Title: Cryptococcus neoformans CNAG_06668 (Mitochondrial protein) [J9VNZ0]

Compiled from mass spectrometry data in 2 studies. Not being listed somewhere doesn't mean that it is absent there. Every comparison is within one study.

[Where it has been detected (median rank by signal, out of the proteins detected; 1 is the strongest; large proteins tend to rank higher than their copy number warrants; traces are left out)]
* cultured cells; rank 910 of 4400 (1 study)

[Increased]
* DMEM at 37°C and 5% CO2 vs YPD at 30°C, wild type, in Cryptococcus neoformans KN99 cells: 2.6× (n=4)
* hypervirulent isolate UgCl422 vs reference strain KN99α, in Cryptococcus neoformans serotype A strains cultured in YPD broth: 2× (n=4)